# Protein content of human coronary artery smooth muscle cells after 7 days in normal medium with control siRNA [1-272 of 3815]

Primary smooth muscle cells from human coronary arteries were grown in ordinary growth medium and transfected with a scrambled, non-targeting siRNA as a control for gene-silencing experiments. Cells were harvested 7 days after the switch to normal medium. In the wider study, parallel cultures were moved to an osteogenic medium that drives calcification, and the fatty acid–handling enzyme carnitine O-octanoyltransferase (CROT) was silenced.

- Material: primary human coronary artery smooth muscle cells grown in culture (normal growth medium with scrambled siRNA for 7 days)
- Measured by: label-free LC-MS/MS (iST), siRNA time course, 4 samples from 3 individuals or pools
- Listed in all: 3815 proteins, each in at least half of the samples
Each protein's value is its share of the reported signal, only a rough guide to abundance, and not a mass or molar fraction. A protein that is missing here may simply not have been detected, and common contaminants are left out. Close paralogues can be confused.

1. Actin, cytoplasmic 1 (ACTB) — 9.5%
2. Vimentin (VIM) — 7.1%
3. Fibronectin 1, isoform CRA_n (FN1) — 3.9%
4. Filamin-A (FLNA) — 2.3%
5. Glyceraldehyde-3-phosphate dehydrogenase (GAPDH) — 2.2%
6. Myosin, heavy polypeptide 9, non-muscle, isoform CRA_a (MYH9) — 1.6%
7. Transgelin (TAGLN) — 1.4%
8. Annexin (ANXA2) — 1.3%
9. Neuroblast differentiation-associated protein AHNAK (AHNAK) — 1.1%
10. Alpha-enolase (ENO1) — 1.1%
11. Tubulin beta chain (TUBB) — 1%
12. Tubulin alpha chain (TUBA1C) — 0.97%
13. Annexin A5 (ANXA5) — 0.89%
14. Protein disulfide-isomerase (P4HB) — 0.87%
15. L-lactate dehydrogenase A chain (LDHA) — 0.78%
16. Protein disulfide-isomerase (HEL-S-269) — 0.75%
17. Epididymis secretory sperm binding protein Li 89n (HEL-S-89n) — 0.74%
18. Caldesmon 1, isoform CRA_i (CALD1) — 0.74%
19. Fructose-bisphosphate aldolase (HEL-S-87p) — 0.73%
20. Actinin, alpha 1, isoform CRA_a (ACTN1) — 0.71%
21. Pyruvate kinase (HEL-S-30) — 0.68%
22. Elongation factor 1-alpha (Q53G89) — 0.64%
23. Prelamin-A/C (LMNA) — 0.61%
24. Epididymis luminal protein 35 (HEL-S-125m) — 0.6%
25. Plectin (PLEC) — 0.59%
26. Talin-1 (TLN1) — 0.58%
27. Tropomyosin 1 (Alpha), isoform CRA_f (TPM1) — 0.58%
28. Phosphoglycerate kinase (HEL-S-68p) — 0.55%
29. Annexin A1 (ANXA1) — 0.53%
30. Protein S100-A6 (S100A6) — 0.52%
31. Epididymis luminal protein 33 (HEL-S-72p) — 0.52%
32. cDNA, FLJ94921, highly similar to Homo sapiens prolyl endopeptidase (PREP), mRNA (B2RAH7) — 0.51%
33. Beta tropomyosin isoform (TPM2) — 0.51%
34. Triosephosphate isomerase (TPI1) — 0.45%
35. Vinculin (VCL) — 0.44%
36. Myosin-10 (MYH10) — 0.43%
37. Serpin H1 (SERPINH1) — 0.42%
38. Epididymis luminal protein 2 (HEL2) — 0.41%
39. Heat shock protein beta-1 (HSPB1) — 0.38%
40. Filamin-C (FLNC) — 0.37%
41. Heat shock protein 90kDa alpha (Cytosolic), class B member 1, isoform CRA_a (HSP90AB1) — 0.37%
42. Myosin light polypeptide 6 (MYL6) — 0.36%
43. Peptidyl-prolyl cis-trans isomerase (A8K486) — 0.36%
44. Myosin regulatory light chain 12A (MYL12A) — 0.36%
45. cDNA FLJ52573, highly similar to Elongation factor 1-alpha 1 (B4DNE0) — 0.36%
46. Histone H2B (B4DR52) — 0.35%
47. Annexin (ANXA6) — 0.34%
48. Calumenin, isoform CRA_a (CALU) — 0.34%
49. Profilin-1 (PFN1) — 0.34%
50. Calreticulin, isoform CRA_b (HEL-S-99n) — 0.33%
51. Galectin-1 (LGALS1) — 0.33%
52. Elongation factor 2 (EEF2) — 0.33%
53. Spectrin alpha chain, non-erythrocytic 1 (SPTAN1) — 0.32%
54. Unconventional myosin-IXb (MYO9B) — 0.32%
55. Peptidyl-prolyl cis-trans isomerase B (PPIB) — 0.3%
56. Glycine--tRNA ligase (GARS1) — 0.3%
57. Cytoskeleton-associated protein 4, isoform CRA_c (CKAP4) — 0.3%
58. Transitional endoplasmic reticulum ATPase (VCP) — 0.29%
59. Ubiquitin carboxyl-terminal hydrolase (HEL-117) — 0.28%
60. Actinin alpha 4 isoform 1 (ACTN4) — 0.28%
61. Filamin-B (FLNB) — 0.28%
62. Collagen alpha-1(I) chain (COL1A1) — 0.27%
63. Spectrin beta chain (SPTBN1) — 0.27%
64. Clathrin heavy chain (CLTC) — 0.27%
65. Protein S100 (HEL-S-43) — 0.27%
66. Moesin (MSN) — 0.26%
67. Transgelin-2 (TAGLN2) — 0.25%
68. Cofilin-1 (CFL1) — 0.25%
69. Peroxiredoxin-1 (PRDX1) — 0.24%
70. Epididymis luminal protein 4 (YWHAZ) — 0.24%
71. Plastin-3 (PLS3) — 0.23%
72. Calmodulin-2 (CALM2) — 0.22%
73. Protein-glutamine gamma-glutamyltransferase 2 (TGM2) — 0.21%
74. Basement membrane-specific heparan sulfate proteoglycan core protein (HSPG2) — 0.21%
75. Cytoplasmic dynein 1 heavy chain 1 (DYNC1H1) — 0.2%
76. Dihydropyrimidinase-related protein 2 (DPYSL2) — 0.2%
77. cDNA FLJ55253, highly similar to Actin, cytoplasmic 1 (B4DW52) — 0.2%
78. Reticulocalbin-1 (RCN1) — 0.19%
79. cDNA FLJ42347 fis, clone UTERU2003399, highly similar to Actin, gamma-enteric smooth muscle (B3KW67) — 0.19%
80. 5'-nucleotidase (NT5E) — 0.19%
81. 14-3-3 protein gamma (YWHAG) — 0.18%
82. ATP synthase subunit beta (HEL-S-271) — 0.18%
83. HCG1991735, isoform CRA_a (hCG_1991735) — 0.18%
84. p180/ribosome receptor (RRBP1) — 0.18%
85. Myoferlin (MYOF) — 0.18%
86. LIM and SH3 domain protein 1 (LASP1) — 0.18%
87. Signal transducer and activator of transcription 1-alpha/beta (STAT1) — 0.18%
88. Caveolae-associated protein 1 (CAVIN1) — 0.18%
89. Fibulin-1 (FBLN1) — 0.17%
90. Thioredoxin (TXN) — 0.17%
91. Collagen, type VI, alpha 3 (COL6A3) — 0.17%
92. Adenylate kinase 4, mitochondrial (AK4) — 0.17%
93. Collagen type I alpha 2 isoform 1 (COL1A2) — 0.17%
94. Phosphoglycerate mutase (PGAM1) — 0.16%
95. Caveolin (CAV1) — 0.15%
96. Nucleoside diphosphate kinase (NME1-NME2) — 0.15%
97. Peroxiredoxin-4 (PRDX4) — 0.15%
98. L-lactate dehydrogenase B chain (LDHB) — 0.15%
99. Microtubule-associated protein 1B, isoform CRA_b (MAP1B) — 0.15%
100. Pentraxin-related protein PTX3 (PTX3) — 0.14%
101. Adenylyl cyclase-associated protein (CAP1) — 0.14%
102. Heat shock protein beta-6 (HSPB6) — 0.14%
103. Heat shock 60kDa protein 1 (Chaperonin), isoform CRA_a (HSPD1) — 0.14%
104. Ubiquitin-like modifier-activating enzyme 1 (UBA1) — 0.14%
105. Transketolase (TKT) — 0.14%
106. Calnexin (CANX) — 0.13%
107. Calponin-3 (CNN3) — 0.13%
108. Nucleophosmin (NPM1) — 0.13%
109. Aminopeptidase (Q59E93) — 0.13%
110. Protein disulfide-isomerase A6 (PDIA6) — 0.13%
111. EH-domain containing 2, isoform CRA_a (EHD2) — 0.12%
112. Glucose-6-phosphate isomerase (GPI) — 0.12%
113. 60S acidic ribosomal protein P0 (A8K4Z4) — 0.12%
114. cDNA FLJ61290, highly similar to Neutral alpha-glucosidase AB (B4DJ30) — 0.12%
115. Peptidyl-prolyl cis-trans isomerase FKBP10 (FKBP10) — 0.12%
116. Microtubule-associated protein 4 (MAP4) — 0.12%
117. Elongation factor 1-gamma (EEF1G) — 0.12%
118. Integrin beta-1 (ITGB1) — 0.12%
119. ATP synthase F(1) complex subunit alpha, mitochondrial (ATP5F1A) — 0.11%
120. Epididymis luminal protein 112 (RPS27A) — 0.11%
121. Histone H2A type 2-A (H2AC18) — 0.11%
122. Epididymis luminal secretory protein 52 (EL52) — 0.11%
123. Major vault protein isoform A (MVP) — 0.11%
124. cGMP-inhibited 3',5'-cyclic phosphodiesterase 3A (PDE3A) — 0.11%
125. Heterogeneous nuclear ribonucleoprotein K, isoform CRA_d (HNRPK) — 0.11%
126. Eukaryotic translation initiation factor 5A-1 (EIF5A) — 0.11%
127. Protein disulfide-isomerase A4 (ERP70) — 0.11%
128. Procollagen-lysine,2-oxoglutarate 5-dioxygenase 2 (PLOD2) — 0.11%
129. Tropomyosin alpha-4 chain (TPM4) — 0.11%
130. Cathepsin D (CTSD) — 0.11%
131. cDNA FLJ77762, highly similar to Homo sapiens cullin-associated and neddylation-dissociated 1 (CAND1), mRNA (A8K8U1) — 0.11%
132. Perilipin-3 (PLIN3) — 0.11%
133. Peroxiredoxin-6 (PRDX6) — 0.11%
134. High density lipoprotein binding protein (Vigilin), isoform CRA_a (HDLBP) — 0.1%
135. Endophilin-B1 (SH3GLB1) — 0.1%
136. Rab GDP dissociation inhibitor (B4DLV7) — 0.1%
137. Cysteine and glycine-rich protein 1 (CSRP1) — 0.1%
138. Hypoxia up-regulated protein 1 (HYOU1) — 0.1%
139. Superoxide dismutase [Mn], mitochondrial (SOD2) — 0.099%
140. Gelsolin (GSN) — 0.098%
141. Small ribosomal subunit protein eS25 (RPS25) — 0.097%
142. Chaperonin containing TCP1, subunit 2 (Beta), isoform CRA_b (HEL-S-100n) — 0.095%
143. Epididymis secretory protein Li 22 (HEL-S-22) — 0.093%
144. Nucleolin, isoform CRA_b (NCL) — 0.093%
145. Reticulon-4 (RTN4) — 0.092%
146. D-3-phosphoglycerate dehydrogenase (PHGDH) — 0.092%
147. Heterogeneous nuclear ribonucleoproteins A2/B1 (HNRNPA2B1) — 0.091%
148. Thrombospondin 1, isoform CRA_a (THBS1) — 0.091%
149. ARP3 actin-related protein 3 homolog (Yeast), isoform CRA_a (ACTR3) — 0.089%
150. Epididymis secretory protein Li 265 (HEL-S-265) — 0.089%
151. Tubulin beta-6 chain (TUBB6) — 0.088%
152. Histone H4 (HIST1H4L) — 0.088%
153. Fatty acid synthase (FASN) — 0.087%
154. Palladin (PALLD) — 0.086%
155. Alpha-crystallin B chain (CRYAB) — 0.086%
156. Collagen alpha-1(III) chain (COL3A1) — 0.086%
157. Testicular secretory protein Li 7 (A0A140VK07) — 0.085%
158. Tubulin beta chain (Q8IWP6) — 0.085%
159. NNMT protein (NNMT) — 0.085%
160. Collagen alpha-1(VI) chain (COL6A1) — 0.084%
161. Prolow-density lipoprotein receptor-related protein 1 (LRP1) — 0.084%
162. Thioredoxin domain-containing protein 5 (TXNDC5) — 0.084%
163. Chloride intracellular channel protein 1 (CLIC1) — 0.083%
164. Dolichyl-diphosphooligosaccharide--protein glycosyltransferase subunit 1 (RPN1) — 0.083%
165. A-kinase anchor protein 12 (AKAP12) — 0.083%
166. RAN binding protein 5, isoform CRA_d (RANBP5) — 0.081%
167. Calponin-1 (CNN1) — 0.081%
168. Septin-7 (SEPTIN7) — 0.081%
169. Chloride intracellular channel protein (CLIC4) — 0.081%
170. Stress-70 protein, mitochondrial (HSPA9) — 0.08%
171. Small ribosomal subunit protein eS1 (RPS3A) — 0.079%
172. Src substrate cortactin (CTTN) — 0.078%
173. UDP-glucose 6-dehydrogenase (UGDH) — 0.077%
174. Sodium/potassium-transporting ATPase subunit alpha-1 (ATP1A1) — 0.077%
175. Heat shock 70 kDa protein 1B (HSPA1B) — 0.077%
176. cDNA FLJ56912, highly similar to Fibulin-2 (B7Z9B8) — 0.077%
177. Elongation factor 1-delta (EEF1D) — 0.076%
178. Large ribosomal subunit protein P2 (RPLP2) — 0.076%
179. Phosphoserine aminotransferase (B4DHQ3) — 0.076%
180. cDNA, FLJ95650, highly similar to Homo sapiens karyopherin (importin) beta 1 (KPNB1), mRNA (B2RBR9) — 0.076%
181. Adaptor-related protein complex 3 beta 1 subunit isoform 1 (AP3B1) — 0.076%
182. Small ribosomal subunit protein uS5 (RPS2) — 0.076%
183. Scavenger receptor class B, member 2, isoform CRA_a (SCARB2) — 0.075%
184. S100 calcium binding protein A10 (Annexin II ligand, calpactin I, light polypeptide (P11)), isoform CRA_b (S100A10) — 0.075%
185. Histone H3.1 (H3C1) — 0.075%
186. Malate dehydrogenase (MDH2) — 0.074%
187. 40S ribosomal protein SA (RPSA) — 0.074%
188. Peroxiredoxin-5, mitochondrial (PRDX5) — 0.074%
189. Ribonuclease inhibitor (RNH1) — 0.073%
190. Collagen alpha-1(XII) chain (COL12A1) — 0.073%
191. NADH-cytochrome b5 reductase 3 (CYB5R3) — 0.073%
192. Septin-2 (SEPTIN2) — 0.072%
193. Alanine--tRNA ligase, cytoplasmic (AARS1) — 0.071%
194. cDNA FLJ59211, highly similar to Glucosidase 2 subunit beta (B4DJQ5) — 0.071%
195. Glucose-6-phosphate 1-dehydrogenase (G6PD) — 0.071%
196. Thioredoxin reductase 1, cytoplasmic (TXNRD1) — 0.07%
197. Splicing factor 3B subunit 1 (SF3B1) — 0.07%
198. Brain acid soluble protein 1 (BASP1) — 0.07%
199. Eukaryotic initiation factor 4A-I (EIF4A1) — 0.07%
200. Reticulocalbin-3 (RCN3) — 0.069%
201. cDNA, FLJ94136, highly similar to Homo sapiens synaptotagmin binding, cytoplasmic RNA interacting protein (SYNCRIP), mRNA (B2R8Z8) — 0.069%
202. Small ribosomal subunit protein uS3 (RPS3) — 0.068%
203. ADP-ribosylation factor 4 (ARF4) — 0.068%
204. PDZ and LIM domain 5, isoform CRA_c (PDLIM5) — 0.068%
205. Non-selective voltage-gated ion channel VDAC1 (VDAC1) — 0.068%
206. Protein transport protein Sec31A (SEC31A) — 0.067%
207. Acetyl-coenzyme A transporter 1 (SLC33A1) — 0.067%
208. H.sapiens ras-related Hrab1A protein (RAB1A) — 0.066%
209. Epididymis luminal protein 32 (HEL32) — 0.066%
210. Protein Niban 2 (NIBAN2) — 0.065%
211. Voltage-dependent calcium channel subunit alpha-2/delta-1 (CACNA2D1) — 0.065%
212. Translationally-controlled tumor protein (TPT1) — 0.065%
213. Rho GTPase-activating protein 1 (ARHGAP1) — 0.065%
214. T-complex protein 1 subunit theta (CCT8) — 0.064%
215. Prolyl 4-hydroxylase subunit alpha-2 (P4HA2) — 0.063%
216. Cathepsin B, isoform CRA_a (CTSB) — 0.063%
217. TMSB4X protein (TMSB4X) — 0.063%
218. Microtubule-associated protein 1A (MAP1A) — 0.063%
219. Epididymis secretory sperm binding protein Li 67p (HEL-S-67p) — 0.063%
220. Capping protein (Actin filament) muscle Z-line, beta, isoform CRA_d (CAPZB) — 0.063%
221. Ribosomal protein S19 (Q8WVX7) — 0.062%
222. Kinectin 1 (Kinesin receptor), isoform CRA_a (KTN1) — 0.062%
223. cDNA FLJ52398, highly similar to Cadherin-13 (B7Z9B1) — 0.062%
224. Nidogen-2 (NID2) — 0.061%
225. Phosphoglucomutase-1 (PGM1) — 0.061%
226. 40S ribosomal protein S4 (RPS4X) — 0.061%
227. 14-3-3 protein beta/alpha (YWHAB) — 0.06%
228. RPL21 protein (RPL21) — 0.06%
229. cDNA FLJ76863, highly similar to Homo sapiens stress-induced-phosphoprotein 1 (Hsp70/Hsp90-organizing protein) (STIP1), mRNA (A8K690) — 0.06%
230. Zyxin (ZYX) — 0.06%
231. Protein phosphatase 2 (Formerly 2A), regulatory subunit A (PR 65), alpha isoform (PPP2R1A) — 0.06%
232. ATP-dependent 6-phosphofructokinase, platelet type (PFKP) — 0.059%
233. UTP--glucose-1-phosphate uridylyltransferase (UGP2) — 0.059%
234. Myristoylated alanine-rich C-kinase substrate (MARCKS) — 0.059%
235. Calponin 2 (CNN2) — 0.059%
236. Heterogeneous nuclear ribonucleoprotein A1, isoform CRA_a (HNRPA1) — 0.059%
237. AP complex subunit beta (AP2B1) — 0.058%
238. Bifunctional glutamate/proline--tRNA ligase (EPRS1) — 0.057%
239. Superoxide dismutase [Cu-Zn] (SOD1) — 0.057%
240. Procollagen-lysine 1, 2-oxoglutarate 5-dioxygenase 1, isoform CRA_a (PLOD1) — 0.057%
241. Peroxiredoxin-2 (PRDX2) — 0.056%
242. Globin C1 (GLNC1) — 0.056%
243. Kinesin-1 heavy chain (KIF5B) — 0.056%
244. Pleckstrin homology domain containing, family C (With FERM domain) member 1, isoform CRA_b (PLEKHC1) — 0.056%
245. ITGAV protein (ITGAV) — 0.056%
246. Parathymosin (PTMS) — 0.055%
247. cDNA FLJ50510, highly similar to Heat shock 70 kDa protein 4 (B4DH02) — 0.055%
248. Secreted protein, acidic, cysteine-rich (Osteonectin), isoform CRA_a (SPARC) — 0.055%
249. Catenin alpha-1 (CTNNA1) — 0.055%
250. 60S ribosomal protein L6 (Q9HBB3) — 0.055%
251. V-type proton ATPase subunit a (TCIRG1) — 0.055%
252. Small ribosomal subunit protein eS7 (RPS7) — 0.054%
253. cDNA FLJ90381 fis, clone NT2RP2005035, highly similar to Calumenin (B3KQF5) — 0.054%
254. Coatomer subunit gamma-1 (COPG1) — 0.054%
255. Coatomer subunit beta (COPB1) — 0.054%
256. Microtubule-actin cross-linking factor 1, isoforms 1/2/3/4/5 (MACF1) — 0.054%
257. SH3 domain binding glutamic acid-rich protein like 3, isoform CRA_a (SH3BGRL3) — 0.054%
258. Glycogen phosphorylase, brain form (PYGB) — 0.053%
259. Vesicle-trafficking protein SEC22b (SEC22B) — 0.053%
260. EH domain-containing protein 1 (EHD1) — 0.053%
261. Inactive C-alpha-formylglycine-generating enzyme 2 (SUMF2) — 0.053%
262. DNA-dependent protein kinase catalytic subunit (PRKDC) — 0.053%
263. Heterogeneous nuclear ribonucleoprotein U (HNRNPU) — 0.052%
264. Tropomyosin alpha-3 chain (TPM3) — 0.052%
265. Calpain small subunit 1 (CAPNS1) — 0.051%
266. Tryptophanyl-tRNA synthetase, isoform CRA_a (WARS) — 0.051%
267. 14-3-3 protein theta (YWHAQ) — 0.051%
268. Isocitrate dehydrogenase [NADP] cytoplasmic (IDH1) — 0.051%
269. EMILIN-1 (EMILIN1) — 0.051%
270. Small ribosomal subunit protein RACK1 (RACK1) — 0.051%
271. T-complex protein 1 subunit epsilon (HEL-S-69) — 0.051%
272. Chaperonin containing TCP1, subunit 6A (Zeta 1), isoform CRA_a (CCT6A) — 0.05%

Cytoskeletal and contractile proteins lead the list: actin, vimentin, filamin A, non-muscle myosin heavy chain 9, transgelin and caldesmon, together with fibronectin secreted into the surrounding matrix. Glycolytic enzymes such as GAPDH, enolase, aldolase, pyruvate kinase and lactate dehydrogenase A are also prominent, as expected for cultured cells. Several entries carry uninformative database names (for example 'epididymis secretory' labels) that refer to ordinary cellular proteins. The four replicates come from cells of only three donors, so at least one donor contributes more than once.